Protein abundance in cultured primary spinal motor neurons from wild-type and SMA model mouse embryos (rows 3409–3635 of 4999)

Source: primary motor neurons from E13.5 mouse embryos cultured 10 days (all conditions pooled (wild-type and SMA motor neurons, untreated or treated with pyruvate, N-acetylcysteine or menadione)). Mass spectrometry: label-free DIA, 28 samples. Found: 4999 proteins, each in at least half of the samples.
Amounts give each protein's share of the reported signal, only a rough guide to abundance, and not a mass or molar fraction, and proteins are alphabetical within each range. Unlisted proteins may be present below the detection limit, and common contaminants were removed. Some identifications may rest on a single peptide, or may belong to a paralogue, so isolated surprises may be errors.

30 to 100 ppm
A-kinase anchor protein 8-like (Akap8l); AKT-interacting protein (Aktip); ADP-ribosylation factor GTPase-activating protein 3 (Arfgap3); BCL11 transcription factor A (Bcl11a); Voltage-dependent L-type calcium channel subunit beta-1 (Cacnb1); Cocaine- and amphetamine-regulated transcript protein (Cartpt); Coiled-coil domain-containing protein 91 (Ccdc91); CD151 antigen (Cd151); Cyclin-dependent kinase 4 (Cdk4); Cyclin-dependent kinase 9 (Cdk9); Centrosomal protein of 170 kDa protein B (Cep170b); Mitochondrial disaggregase (Clpb); C-Maf-inducing protein (Cmip); Conserved oligomeric Golgi complex subunit 6 (Cog6).
Coronin-2B (Coro2b); Cytoglobin (Cygb); Netrin receptor DCC (Dcc); ATP-dependent RNA helicase DDX3Y (Ddx3y); Deoxyhypusine synthase (Dhps); ATP synthase subunit s, mitochondrial (Dmac2l); Probable E3 ubiquitin-protein ligase DTX3 (Dtx3); Ethanolamine kinase 1 (Etnk1); Exosome complex component RRP41 (Exosc4); F-box only protein 7 (Fbxo7); Gamma-aminobutyric acid receptor subunit alpha-2 (Gabra2); Galactocerebrosidase (Galc); Gem-associated protein 5 (Gemin5); Guanine nucleotide-binding protein G(I)/G(S)/G(O) subunit gamma-4 (Gng4).
Golgi phosphoprotein 3 (Golph3); Glutathione S-transferase theta-1 (Gstt1); Heme oxygenase 1 (Hmox1); Importin subunit alpha-3 (Kpna4); G-protein coupled receptor-associated protein LMBRD2 (Lmbrd2); Melanoma-associated antigen E1 (Magee1); Mitofusin-1 (Mfn1); Molybdopterin synthase catalytic subunit (Mocs2); Large ribosomal subunit protein bL20m (Mrpl20); Large ribosomal subunit protein uL29m (Mrpl47); Small ribosomal subunit protein uS10m (Mrps10); Small ribosomal subunit protein uS14m (Mrps14); Small ribosomal subunit protein uS7m (Mrps7); SH2/SH3 adapter protein Nck1 (Nck1).
Necdin (Ndn); Ephexin-1 (Ngef); 28S rRNA (cytosine-C(5))-methyltransferase (Nop2); RNA cytosine C(5)-methyltransferase NSUN2 (Nsun2); Optineurin (Optn); Oxysterol-binding protein-related protein 9 (Osbpl9); Osteoclast-stimulating factor 1 (Ostf1); Phosducin-like protein 3 (Pdcl3); Dual specificity calcium/calmodulin-dependent 3',5'-cyclic nucleotide phosphodiesterase 1A (Pde1a); Sister chromatid cohesion protein PDS5 homolog B (Pds5b); Perilipin-3 (Plin3); 5'-AMP-activated protein kinase catalytic subunit alpha-2 (Prkaa2); 5'-AMP-activated protein kinase subunit gamma-1 (Prkag1); Serine protease 23 (Prss23).
Prostaglandin E synthase 2 (Ptges2); Tyrosine-protein phosphatase non-receptor type 9 (Ptpn9); Pumilio homolog 1 (Pum1); Pumilio homolog 2 (Pum2); Ras-related protein Rab-30 (Rab30); Repulsive guidance molecule A (Rgma); Rho-related GTP-binding protein RhoF (Rhof); Ribosome biogenesis regulatory protein homolog (Rrs1); Secreted frizzled-related protein 1 (Sfrp1); Large neutral amino acids transporter small subunit 4 (Slc43a2); SWI/SNF-related matrix-associated actin-dependent regulator of chromatin subfamily D member 3 (Smarcd3); VPS10 domain-containing receptor SorCS1 (Sorcs1); Mitochondrial inner membrane m-AAA protease component paraplegin (Spg7); Serine palmitoyltransferase 1 (Sptlc1).
Signal recognition particle receptor subunit alpha (Srpra); Serine/threonine-protein kinase 4 (Stk4); Syntaxin-17 (Stx17); DNA repair protein SWI5 homolog (Swi5); TGF-beta-activated kinase 1 and MAP3K7-binding protein 1 (Tab1); Phosphatidate cytidylyltransferase, mitochondrial (Tamm41); FAST kinase domain-containing protein 4 (Tbrg4); Thrombospondin type-1 domain-containing protein 7A (Thsd7a); Transmembrane protein 87A (Tmem87a); EKC/KEOPS complex subunit Tprkb (Tprkb); Tripartite motif-containing protein 46 (Trim46); E3 ubiquitin-protein ligase TRIP12 (Trip12); Ubiquitin-conjugating enzyme E2 J1 (Ube2j1); Ubiquitin carboxyl-terminal hydrolase 8 (Usp8).
Ribosome biogenesis protein WDR12 (Wdr12); WD repeat-containing protein 54 (Wdr54); Protein zyg-11 homolog B (Zyg11b).

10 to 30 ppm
Phospholipid-transporting ATPase ABCA3 (Abca3); Cholesterol transporter ABCA5 (Abca5); Iron-sulfur clusters transporter ABCB7, mitochondrial (Abcb7); Acyl-coenzyme A thioesterase 2, mitochondrial (Acot2); Amyloid-beta A4 precursor protein-binding family A member 2 (Apba2); Amyloid beta precursor like protein 1 (Aplp1); Arylsulfatase A (Arsa); Attractin (Atrn); B-cell receptor-associated protein 29 (Bcap29); Branched-chain-amino-acid aminotransferase, mitochondrial (Bcat2); Lys-63-specific deubiquitinase BRCC36 (Brcc3); C2 calcium-dependent domain-containing protein 4C (C2cd4c); Carbonic anhydrase-related protein 10 (Ca10); Probable cysteine--tRNA ligase, mitochondrial (Cars2); CDKN2A-interacting protein (Cdkn2aip); Centromere protein V (Cenpv).
Cysteine and histidine-rich domain-containing protein 1 (Chordc1); CAP-Gly domain-containing linker protein 3 (Clip3); Lipid scramblase CLPTM1L (Clptm1l); Calsyntenin-1 (Clstn1); CCHC-type zinc finger nucleic acid binding protein (Cnbp); Cytochrome c oxidase assembly factor 7 (Coa7); Collagen alpha-1(VIII) chain (Col8a1); COMM domain-containing protein 2 (Commd2); 2-methoxy-6-polyprenyl-1,4-benzoquinol methylase, mitochondrial (Coq5); Oxygen-dependent coproporphyrinogen-III oxidase, mitochondrial (Cpox); CUE domain-containing protein 1 (Cuedc1); GTP-binding protein Di-Ras2 (Diras2); H/ACA ribonucleoprotein complex subunit DKC1 (Dkc1); D-aminoacyl-tRNA deacylase 2 (Dtd2); Epidermal growth factor receptor (Egfr); Endoplasmic reticulum aminopeptidase 1 (Erap1).
ERO1-like protein alpha (Ero1a); Exosome complex component RRP43 (Exosc8); Protein FAM114A2 (Fam114a2); Glycosaminoglycan xylosylkinase (Fam20b); Glucose-6-phosphatase 3 (G6pc3); Glycolipid transfer protein (Gltp); Dihydroxyacetone phosphate acyltransferase (Gnpat); Golgi SNAP receptor complex member 2 (Gosr2); Eukaryotic peptide chain release factor GTP-binding subunit ERF3B (Gspt2); Glutathione synthetase (Gss); Glutathione S-transferase kappa 1 (Gstk1); Guanylate cyclase soluble subunit beta-1 (Gucy1b1); Haloacid dehalogenase-like hydrolase domain-containing protein 2 (Hdhd2); Histamine N-methyltransferase (Hnmt); Homeobox protein Hox-A5 (Hoxa5); Estradiol 17-beta-dehydrogenase 11 (Hsd17b11).
Islet cell autoantigen 1 (Ica1); Inositol-tetrakisphosphate 1-kinase (Itpk1); Influenza virus NS1A-binding protein homolog (Ivns1abp); BTB/POZ domain-containing protein KCTD8 (Kctd8); 3-ketodihydrosphingosine reductase (Kdsr); EKC/KEOPS complex subunit Lage3 (Lage3); Lipid droplet-associated hydrolase (Ldah); VIP36-like protein (Lman2l); Lysosomal cobalamin transport escort protein LMBD1 (Lmbrd1); ADP-ribose glycohydrolase MACROD1 (Macrod1); Membrane-associated guanylate kinase, WW and PDZ domain-containing protein 1 (Magi1); Alpha-mannosidase 2C1 (Man2c1); Dual specificity mitogen-activated protein kinase kinase 6 (Map2k6); MAP7 domain-containing protein 2 (Map7d2); Microtubule-associated protein 9 (Map9); Myelin basic protein (Mbp).
Corrinoid adenosyltransferase MMAB (Mmab); Protein MON2 homolog (Mon2); Large ribosomal subunit protein uL3m (Mrpl3); Small ribosomal subunit protein mS40 (Mrps18b); Large ribosomal subunit protein mL65 (Mrps30); Small ribosomal subunit protein uS9m (Mrps9); Poly(A) RNA polymerase, mitochondrial (Mtpap); Exosome RNA helicase MTR4 (Mtrex); Myoferlin (Myof); Serine/threonine-protein kinase Nek7 (Nek7); Peptide-N(4)-(N-acetyl-beta-glucosaminyl)asparagine amidase (Ngly1); Na(+)/H(+) exchange regulatory cofactor NHE-RF2 (Nherf2); Protein NipSnap homolog 3B (Nipsnap3b); N-terminal Xaa-Pro-Lys N-methyltransferase 1 (Ntmt1); Nuclear pore complex protein Nup133 (Nup133); Nuclear pore complex protein Nup98-Nup96 (Nup98).
Nuclear RNA export factor 1 (Nxf1); Oxysterol-binding protein-related protein 8 (Osbpl8); Oxidoreductase NAD-binding domain-containing protein 1 (Oxnad1); Putative monooxygenase p33MONOX (P33monox); Phosphofurin acidic cluster sorting protein 2 (Pacs2); Protocadherin alpha-4 (Pcdha4); Pleckstrin homology-like domain family B member 1 (Phldb1); Phosphatidylserine decarboxylase proenzyme, mitochondrial (Pisd); DNA-directed RNA polymerase II subunit RPB2 (Polr2b); Protein phosphatase 1 regulatory subunit 3E (Ppp1r3e); Serine/threonine-protein phosphatase 4 regulatory subunit 1 (Ppp4r1); Protein PRRC2B (Prrc2b); PH and SEC7 domain-containing protein 2 (Psd2); Protein tyrosine phosphatase type IVA 2 (Ptp4a2); Receptor-type tyrosine-protein phosphatase T (Ptprt); Queuine tRNA-ribosyltransferase catalytic subunit 1 (Qtrt1).
Queuine tRNA-ribosyltransferase accessory subunit 2 (Qtrt2); Ran-binding protein 9 (Ranbp9); Ras association domain-containing protein 2 (Rassf2); RB1-inducible coiled-coil protein 1 (Rb1cc1); Regulating synaptic membrane exocytosis protein 1 (Rims1); Regulation of nuclear pre-mRNA domain-containing protein 1A (Rprd1a); Ras-related protein R-Ras2 (Rras2); RUN and FYVE domain-containing protein 2 (Rufy2); Stearoyl-CoA desaturase 2 (Scd2); Protein SCO1 homolog, mitochondrial (Sco1); Protein transport protein Sec16A (Sec16a); Semaphorin-3C (Sema3c); Swi5-dependent recombination DNA repair protein 1 homolog (Sfr1); NAD-dependent protein deacylase sirtuin-5, mitochondrial (Sirt5); SLAIN motif-containing protein 2 (Slain2); Solute carrier family 12 member 7 (Slc12a7).
Long-chain fatty acid transport protein 3 (Slc27a3); SAFB-like transcription modulator (Sltm); Mothers against decapentaplegic homolog 4 (Smad4); Protein SON (Son); SPRY domain-containing protein 4 (Spryd4); Double-stranded RNA-binding protein Staufen homolog 1 (Stau1); Translational activator of cytochrome c oxidase 1 (Taco1); Tapasin (Tapbp); TBC domain-containing protein kinase-like protein (Tbck); Teneurin-2 (Tenm2); TLE family member 5 (Tle5); Tensin-3 (Tns3); Torsin-1A (Tor1a); Trafficking protein particle complex subunit 12 (Trappc12); Triple functional domain protein (Trio); Tetratricopeptide repeat protein 9A (Ttc9).
Tetratricopeptide repeat protein 9C (Ttc9c); Ubiquitin-like protein 7 (Ubl7); Nucleolar transcription factor 1 (Ubtf); UBX domain-containing protein 6 (Ubxn6); Vesicle transport protein USE1 (Use1); Vacuolar protein sorting-associated protein 33A (Vps33a); Actin-binding protein WASF2 (Wasf2); WD repeat domain phosphoinositide-interacting protein 1 (Wipi1); Exportin-5 (Xpo5); Protein YIF1B (Yif1b); YLP motif-containing protein 1 (Ylpm1); Zinc finger Ran-binding domain-containing protein 2 (Zranb2).